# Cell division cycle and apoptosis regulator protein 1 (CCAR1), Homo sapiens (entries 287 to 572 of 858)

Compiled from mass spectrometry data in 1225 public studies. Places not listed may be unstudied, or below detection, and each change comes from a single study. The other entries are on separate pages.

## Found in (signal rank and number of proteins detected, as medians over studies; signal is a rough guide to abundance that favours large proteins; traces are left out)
• osteoblasts; rank 1400 of 7100 (1 study)
• BT-20 cells; rank 1300 of 6000 (2 studies, 570 to 2000)
• double-positive cells; rank 1200 of 5800 (1 study)
• HK-2 cells; rank 1100 of 4600 (2 studies, 710 to 1500)
• P12-ICHIKAWA cells; rank 950 of 3300 (1 study)
• retinal pigment epithelium; rank 1400 of 7100 (1 study)
• trophoblast stem cells; rank 1200 of 5200 (2 studies)
• umbilical cord blood; rank 780 of 2200 (1 study)
• HEK293T cells; rank 1100 of 4700 (50 studies, middle half 730 to 1500)
• pericytes (Homo sapiens with Severe acute respiratory syndrome coronavirus 2); rank 1300 of 6500 (1 study)
• iPSC-derived podocytes; rank 970 of 3400 (1 study)
• AsPC-1 cells; rank 1100 of 4000 (3 studies, 820 to 1400)
• AGS cells; rank 1200 of 5300 (3 studies, 1200 to 1300)
• PeTa cells; rank 1000 of 3700 (1 study)
• mesangial cells; rank 1400 of 6800 (1 study)
• MDA-MB-231 cells; rank 1100 of 4600 (36 studies, middle half 850 to 1400)
• SW48 cells; rank 980 of 3400 (1 study)
• induced neurons; rank 1300 of 5900 (5 studies, 26 to 1400)
• HSB-2 cells; rank 970 of 3300 (1 study)
• EBC-1 cells; rank 1200 of 5000 (2 studies, 980 to 1400)
• CHME3 cells; rank 1000 of 3800 (1 study)
• SK-MEL-28 cells; rank 1400 of 7000 (2 studies, 1200 to 1700)
• iPSC-derived cortical neurons; rank 1300 of 5500 (2 studies, 790 to 1700)
• KM12C cells; rank 1400 of 6800 (1 study)
• pericytes; rank 1400 of 6500 (1 study)
• OPM-2 cells; rank 1500 of 8100 (1 study)
• brain endothelial cells; rank 1600 of 8500 (1 study)
• mesenchymal stem cells; rank 1300 of 6300 (3 studies, 680 to 2300)
• HT-29 cells; rank 1400 of 7100 (6 studies, 490 to 1800)
• stem cell-derived islets; rank 1200 of 4700 (1 study)
• bronchial epithelial cells (Homo sapiens with Severe acute respiratory syndrome-related coronavirus); rank 1300 of 5400 (1 study)
• monocytes; rank 940 of 3000 (3 studies, 880 to 1800)
• U2OS cells; rank 1200 of 4800 (20 studies, middle half 920 to 1400)
• tumor pericytes; rank 1300 of 5600 (1 study)
• colorectal cancer organoids; rank 1400 of 6200 (3 studies, 1000 to 1400)
• SeAx cells; rank 1000 of 3500 (1 study)
• MOLT-16 cells; rank 1000 of 3400 (1 study)
• UM-UC-3 cells; rank 1100 of 4100 (2 studies)
• bronchial epithelial cells (Homo sapiens with Severe acute respiratory syndrome coronavirus 2); rank 1300 of 5400 (1 study)
• pancreatic cancer cells; rank 1400 of 6300 (3 studies, 840 to 1400)
• imBMEP-A cells; rank 1000 of 3500 (1 study)
• pericytes (Homo sapiens with Human immunodeficiency virus 1 with Severe acute respiratory syndrome coronavirus 2); rank 1400 of 6500 (1 study)
• BxPC-3 cells; rank 1000 of 3300 (3 studies, 1000 to 1600)
• liver sinusoidal endothelial cells; rank 1400 of 6800 (1 study)
• ACH-3P cells; rank 890 of 2600 (1 study)
• C-28/I2 cells; rank 1100 of 3800 (1 study)
• UPMD2 cells; rank 990 of 3200 (1 study)
• mobilized peripheral blood CD34+ cells; rank 1600 of 8300 (1 study)
• H1299 cells; rank 1500 of 7300 (3 studies, 1400 to 3000)
• HFF-1 cells (Homo sapiens with Human betaherpesvirus 5); rank 1300 of 5100 (1 study)
• leukemic stem/progenitor cells; rank 1600 of 7800 (1 study)
• breast tumor; rank 1200 of 4600 (5 studies, 1000 to 1800)
• 143B cells; rank 1200 of 4500 (1 study)
• bone marrow; rank 1100 of 3800 (2 studies, 1000 to 1200)
• prostate cancer organoids; rank 1500 of 7100 (1 study)
• Caki-1 cells; rank 1000 of 3400 (1 study)
• SCaBER cells; rank 1300 of 5400 (1 study)
• NIH:OVCAR-3 cells; rank 1300 of 4900 (1 study)
• glioma stem cells; rank 1500 of 7000 (3 studies, 1100 to 1800)
• lung endothelial cells; rank 1700 of 8500 (1 study)
• SK-N-SH cells; rank 1000 of 3300 (1 study)
• Calu-3 cells; rank 1600 of 7400 (2 studies, 960 to 2100)
• A-498 cells; rank 1300 of 5300 (2 studies, 1100 to 1500)
• cortical plate; rank 920 of 2600 (1 study)
• HT-1080 cells; rank 1300 of 5000 (5 studies, 610 to 3000)
• ovarian tumor; rank 1500 of 7300 (3 studies, 1200 to 1700)
• kidney endothelial cells; rank 1700 of 8500 (1 study)
• DLD-1 cells; rank 1100 of 3800 (9 studies, middle half 1100 to 1400)
• ERα-CALUX cells; rank 1200 of 4700 (1 study)
• HepG2 cells; rank 1400 of 5800 (21 studies, middle half 860 to 1500)
• esophageal epithelium; rank 910 of 2500 (1 study)
• LP-1 cells; rank 1600 of 8100 (1 study)
• synovial fibroblasts; rank 1400 of 6000 (1 study)
• AC16 cells; rank 1500 of 6500 (2 studies, 970 to 2000)
• fibroblasts; rank 1400 of 5700 (6 studies, 660 to 2300)
• N/TERT keratinocytes; rank 1300 of 4700 (1 study)
• patient-derived tumoroids; rank 1500 of 6600 (1 study)
• hematopoietic stem cells; rank 1100 of 3500 (1 study)
• SK-N-SH cells (Homo sapiens with Japanese encephalitis virus); rank 1000 of 3200 (1 study)
• bone marrow plasma cells; rank 1300 of 4900 (2 studies, 760 to 1800)
• SQ20B cells; rank 1000 of 3200 (1 study)
• THP-1 macrophages; rank 1300 of 4800 (9 studies, middle half 980 to 1400)
• BT40 cells; rank 1300 of 4600 (1 study)
• bladder cancer cell lines; rank 1300 of 4900 (1 study)
• iPS cells; rank 1100 of 3800 (4 studies, 770 to 1600)
• low-density neutrophils; rank 1100 of 3200 (1 study)
• bronchial epithelial cells; rank 1100 of 3700 (3 studies, 770 to 1500)
• SK-OV-3 cells; rank 1200 of 4400 (4 studies, 1100 to 1400)
• A431 cells; rank 1600 of 7900 (3 studies, 450 to 2300)
• cerebral organoids; rank 1400 of 5400 (9 studies, middle half 1300 to 1500)
• epidermis; rank 950 of 2600 (1 study)
• SCC13 cells; rank 1200 of 4400 (1 study)
• Patu-T cells; rank 980 of 2800 (1 study)
• ventricular zone; rank 950 of 2600 (1 study)
• HSC-6 cells; rank 1100 of 3200 (1 study)
• enteroids; rank 1500 of 6300 (1 study)
• RH36 cells; rank 1200 of 4300 (1 study)
• VM-Cub-1 cells; rank 920 of 2400 (1 study)
• HCT-15 cells; rank 1400 of 5900 (2 studies, 1100 to 1800)
• MEG-01 cells; rank 1600 of 7300 (2 studies, 1300 to 2000)
• A549 cells (Homo sapiens with Severe acute respiratory syndrome coronavirus 2); rank 1200 of 4100 (4 studies, 660 to 1600)
• MCF-7 cells; rank 1300 of 4600 (30 studies, middle half 970 to 1600)
• neuroblastoma cells; rank 980 of 2700 (2 studies, 900 to 1000)
• SCC-25 cells; rank 1100 of 3300 (1 study)
• HCT116 cells; rank 1400 of 5300 (33 studies, middle half 1100 to 1700)
• epidermal keratinocytes; rank 1100 of 3400 (2 studies, 1000 to 1200)
• air-liquid interface bronchial epithelial cultures (Homo sapiens with Rhinovirus C); rank 830 of 1900 (1 study)
• pluripotent stem cells; rank 1400 of 5600 (1 study)
• DU145 cells; rank 1500 of 6200 (2 studies, 1400 to 1600)
• pancreatic tumor; rank 1700 of 8200 (2 studies)
• prefrontal cortex; rank 1800 of 8500 (1 study)
• exocrine pancreas; rank 1500 of 5800 (2 studies, 1400 to 1500)
• Calu-3 cells (Homo sapiens with Severe acute respiratory syndrome coronavirus 2); rank 1600 of 7400 (4 studies, 650 to 2400)
• LPS141 cells; rank 1600 of 6600 (1 study)
• CaOV3 cells; rank 1400 of 5000 (1 study)
• BE(2)-C cells; rank 1400 of 5400 (2 studies, 740 to 2100)
• OVSAHO cells; rank 1400 of 5000 (1 study)
• naive B cells; rank 1100 of 3300 (2 studies)
• LUHMES cells; rank 1300 of 4700 (2 studies, 990 to 1700)
• AMO-1 cells; rank 1200 of 3900 (2 studies)
• UPMM3 cells; rank 1100 of 3200 (1 study)
• transplanted colon organoids; rank 1300 of 4700 (1 study)
• colorectal adenoma; rank 1400 of 5200 (2 studies)
• kidney tubulointerstitium; rank 1600 of 6800 (1 study)
• WM239A cells; rank 1600 of 7200 (1 study)
• JHOC-5 cells; rank 1600 of 6900 (2 studies, 1500 to 1700)
• HEK293T cells (Homo sapiens with Human immunodeficiency virus 2); rank 550 of 810 (1 study)
• cortical organoids; rank 1400 of 4900 (4 studies, 830 to 1600)
• MOLM-13 cells; rank 1400 of 4800 (4 studies, 770 to 1600)
• GAMG cells; rank 1600 of 7000 (2 studies, 1500 to 1800)
• BLM cells; rank 1700 of 7700 (1 study)
• A375 cells; rank 1500 of 6000 (13 studies, middle half 1000 to 1600)
• foreskin fibroblasts; rank 1400 of 5100 (2 studies, 1100 to 1700)
• RD cells; rank 1700 of 7700 (2 studies, 1700 to 1800)
• SK-N-SH cells (Homo sapiens with West Nile virus); rank 1100 of 3200 (1 study)
• H4 neuroglioma cells; rank 1200 of 3500 (1 study)
• PNT1A cells; rank 1400 of 5300 (1 study)
• T24 cells; rank 1500 of 5700 (3 studies, 690 to 1700)
• organotypic epidermis; rank 1600 of 6700 (1 study)
• H441 cells; rank 1700 of 7600 (3 studies, 940 to 2000)
• A1847 cells; rank 1300 of 4400 (1 study)
• HUVEC; rank 1600 of 6500 (5 studies, 1300 to 2200)
• HPAC cells; rank 1300 of 4300 (2 studies, 960 to 1700)
• BeWo b30 cells; rank 1300 of 4000 (1 study)
• CHLA-266 cells; rank 1000 of 2700 (1 study)
• iPSC-derived midbrain progenitor cells; rank 1600 of 6700 (1 study)
• kidney organoids; rank 1200 of 3800 (2 studies, 1200 to 1300)
• iPSC-derived cardiomyocytes; rank 1400 of 4600 (8 studies, middle half 1000 to 1700)
• MM.1S cells; rank 1500 of 5600 (8 studies, middle half 1100 to 1900)
• SK-MEL-147 cells; rank 1800 of 8000 (1 study)
• liver endothelial cells; rank 1900 of 8400 (1 study)
• aortic endothelial cells; rank 1600 of 6100 (2 studies)
• ACHN cells; rank 1200 of 3400 (1 study)
• induced regulatory T cells; rank 1200 of 3500 (1 study)
• HUVEC-CS cells; rank 1600 of 5900 (1 study)
• IMR-32 cells; rank 1100 of 3200 (1 study)
• articular chondrocytes; rank 1700 of 7200 (1 study)
• SU-DIPGXIII cells; rank 1000 of 2600 (1 study)
• PEO1 cells; rank 1600 of 6300 (1 study)
• CD4+ CAR-T cells; rank 1500 of 5100 (1 study)
• soleus muscle; rank 1600 of 5800 (1 study)
• B cells; rank 1100 of 2900 (3 studies, 300 to 1100)
• cancer-associated fibroblasts; rank 1700 of 6700 (2 studies, 1600 to 1800)
• JSQ-3 cells; rank 1200 of 3300 (1 study)
• T cells; rank 1300 of 3700 (7 studies, 960 to 1800)
• HPNE cells; rank 1500 of 4900 (1 study)
• endothelial cells; rank 1400 of 4300 (1 study)
• Ewing sarcoma cells; rank 1800 of 7300 (1 study)
• 3D bone model; rank 1200 of 3300 (1 study)
• craniopharyngioma; rank 1300 of 3600 (1 study)
• pancreatic islets; rank 1400 of 4700 (3 studies, 1200 to 1500)
• AC16 cells (Homo sapiens with Severe acute respiratory syndrome coronavirus 2); rank 1400 of 4400 (1 study)
• NCI-H2030 cells; rank 1600 of 5600 (2 studies, 1300 to 1900)
• coronary artery endothelial cells; rank 1500 of 4700 (3 studies, 1400 to 2000)
• dentate gyrus; rank 1500 of 4900 (1 study)
• ChiPS4 cells; rank 1300 of 3900 (1 study)
• bone marrow leukemic blasts; rank 1000 of 2200 (1 study)
• glioblastoma stem cells; rank 1200 of 2900 (2 studies, 740 to 1600)
• UPMM2 cells; rank 1200 of 3000 (1 study)
• CuFi-5 cells; rank 1300 of 3700 (1 study)
• SCC61 cells; rank 1200 of 3300 (1 study)
• iPSC-derived cardioids; rank 1500 of 4600 (1 study)
• breast; rank 1700 of 6600 (2 studies, 860 to 2600)
• OV81.2 cells; rank 1800 of 7200 (1 study)
• endothelial colony forming cells; rank 2000 of 8300 (1 study)
• HMy2.C1R cells; rank 1900 of 7700 (1 study)
• cardiac endothelial cells; rank 2000 of 8400 (1 study)
• blood outgrowth endothelial cells; rank 2000 of 8300 (1 study)
• RT-112 cells; rank 1100 of 2600 (2 studies, 900 to 1300)
• LGG275 astrocytoma cells; rank 1600 of 5300 (1 study)
• RPE1 cells; rank 1300 of 3800 (4 studies, 820 to 2200)
• brainstem organoids; rank 1200 of 3000 (1 study)
• metastatic pancreatic ductal adenocarcinoma tumor; rank 1800 of 7000 (1 study)
• vertebra; rank 1600 of 5700 (1 study)
• HBEC3-KT cells; rank 1500 of 4600 (1 study)
• skin fibroblasts; rank 1400 of 4400 (7 studies, 950 to 2800)
• MUTZ-3 cells; rank 1400 of 4200 (1 study)
• MAST109 cells; rank 2000 of 8700 (1 study)
• HEL cells; rank 1600 of 5500 (1 study)
• OCI cells; rank 1200 of 2900 (1 study)
• SUIT-2.028 cells; rank 920 of 1700 (1 study)
• EA.hy926 cells; rank 2000 of 7900 (2 studies, 1100 to 2800)
• Ishikawa cells; rank 1600 of 5400 (2 studies, 1100 to 2100)
• PC-3 cells; rank 1700 of 6000 (8 studies, middle half 1300 to 2000)
• honeycomb cyst airway; rank 1300 of 3500 (1 study)
• RD cells (Homo sapiens with Enterovirus A71); rank 1100 of 2600 (1 study)
• iPSC-derived astrocytes; rank 1800 of 6800 (4 studies, 810 to 2300)
• iPSC-derived microglia; rank 1800 of 6500 (3 studies, 1500 to 2000)
• Mast97 cells; rank 2100 of 8700 (1 study)
• SUP-T1 cells; rank 1200 of 2700 (2 studies, 1000 to 1300)
• Huh7 xenograft tumor (Homo sapiens with Mus musculus); rank 1500 of 4400 (1 study)
• colon; rank 1500 of 4400 (5 studies, 210 to 2400)
• skeletal muscle fibers; rank 1300 of 3200 (1 study)
• THP-1 cells (Homo sapiens with Mycobacterium marinum); rank 1300 of 3100 (1 study)
• EGI-1 cells; rank 1700 of 5800 (1 study)
• keratinocytes; rank 1500 of 4200 (5 studies, 1100 to 2500)
• lung tumor; rank 1600 of 4700 (5 studies, 520 to 3200)
• bone marrow mesenchymal stromal cells; rank 1600 of 4800 (2 studies, 1400 to 1800)
• melanoma; rank 2000 of 7300 (3 studies, 1300 to 2600)
• NCI-H838 cells; rank 1300 of 3100 (1 study)
• heart; rank 1200 of 2800 (1 study)
• NCI-H660 cells; rank 2200 of 9500 (1 study)
• limbal epithelial stem cells; rank 1500 of 4100 (1 study)
• NCI-H1975 cells; rank 1700 of 5500 (2 studies, 1400 to 2000)
• MelJuSo cells; rank 1600 of 5000 (2 studies, 1300 to 2000)
• Caki-2 cells; rank 1300 of 3300 (1 study)
• bone marrow mesenchymal stem cells; rank 1700 of 5500 (2 studies, 960 to 2500)
• astrocytes; rank 1500 of 4000 (3 studies, 1200 to 2200)
• Capan-2 cells; rank 1400 of 3700 (2 studies)
• HPAF-II cells; rank 1400 of 3800 (2 studies, 1200 to 1700)
• exocrine pancreas parenchyma; rank 1800 of 5900 (1 study)
• amniotic fluid cells; rank 1100 of 2200 (2 studies, 400 to 1800)
• MCF10A cells; rank 1600 of 4500 (10 studies, middle half 1100 to 1700)
• activated CD4+ T cells; rank 1400 of 3400 (1 study)
• QH cells; rank 1400 of 3500 (1 study)
• NUGC cells; rank 1100 of 2200 (1 study)
• SaOS-2 cells; rank 1700 of 5400 (2 studies, 1500 to 2000)
• granulosa cells; rank 1500 of 4000 (4 studies, 930 to 2100)
• pheochromocytoma cells; rank 1400 of 3600 (1 study)
• DAOY cells; rank 1900 of 5900 (2 studies, 1600 to 2100)
• hCMEC/D3 cells; rank 1800 of 5500 (2 studies)
• luminal progenitor cells; rank 1800 of 5800 (1 study)
• valve interstitial cells; rank 2100 of 7600 (1 study)
• NT2-D1 cells; rank 1700 of 4800 (1 study)
• LNCaP-abl cells; rank 1000 of 1900 (1 study)
• SK-MEL-2 cells; rank 2000 of 6600 (1 study)
• SW1710 cells; rank 1200 of 2500 (1 study)
• iPSC-derived endothelial cells; rank 2000 of 6700 (1 study)
• intestinal epithelial cell monolayers; rank 1800 of 5500 (1 study)
• hepatic progenitor cells; rank 1400 of 3400 (1 study)
• dermal lymphatic endothelial cells; rank 1700 of 4600 (1 study)
• MD55A3 cells; rank 2100 of 7700 (1 study)
• HFF-1 cells; rank 1700 of 4700 (4 studies, 1200 to 2100)
• myospheres; rank 1200 of 2500 (1 study)
• blood neutrophils; rank 1500 of 3900 (6 studies, 1000 to 2100)
• KCNR cells; rank 2300 of 8700 (1 study)
• CD8+ T cells; rank 1300 of 2600 (3 studies, 1000 to 1300)
• placental villi; rank 1400 of 3200 (1 study)
• synovial membrane; rank 2100 of 7000 (1 study)
• placental villi (Homo sapiens with Zika virus); rank 1400 of 3200 (1 study)
• adipose tissue mast cells; rank 1400 of 3000 (1 study)
• hepatic stellate cells; rank 2000 of 6400 (1 study)
• stem cell-derived cardiomyocyte aggregates; rank 1600 of 4000 (1 study)
• RPTEC/TERT1 cells; rank 1400 of 3300 (2 studies, 1400 to 1500)
• LS174T cells; rank 1700 of 4700 (2 studies, 1400 to 2100)
• MFM223 and MDA-MB-231 cells; rank 2100 of 6900 (1 study)
• high-grade glioma; rank 1700 of 4600 (1 study)
• SK-N-BE(2)-C cells; rank 1700 of 4700 (1 study)
• skin; rank 1800 of 5000 (4 studies, 1300 to 2900)
• patient-derived glioblastoma cells; rank 1600 of 4100 (1 study)
• frontal lobe; rank 1400 of 3000 (1 study)
• internal thoracic artery endothelial cells; rank 1400 of 3000 (1 study)
• MKN cells; rank 1200 of 2200 (1 study)
• coronary artery smooth muscle cells; rank 1500 of 3600 (2 studies, 1500 to 1600)
• MNT-1 cells; rank 1900 of 5800 (2 studies, 1700 to 2100)
• lung airway cells; rank 990 of 1500 (1 study)
• 2102Ep cells; rank 1400 of 3200 (1 study)
• trophectoderm stem cells; rank 1400 of 3000 (1 study)
• NBL-S cells; rank 1600 of 3900 (1 study)
• HGEK-16 gingival keratinocytes; rank 1400 of 3100 (1 study)
• pancreas; rank 1500 of 3600 (6 studies, 340 to 1800)
• olfactory mucosa; rank 1500 of 3300 (1 study)
• brain microvascular endothelial cells; rank 1800 of 4900 (5 studies, 1700 to 2000)
• OMM2.3 cells; rank 1500 of 3300 (1 study)
• cardiac organoids; rank 1900 of 5200 (2 studies, 1500 to 2300)
• colorectal tumor; rank 1700 of 4000 (5 studies, 1400 to 2000)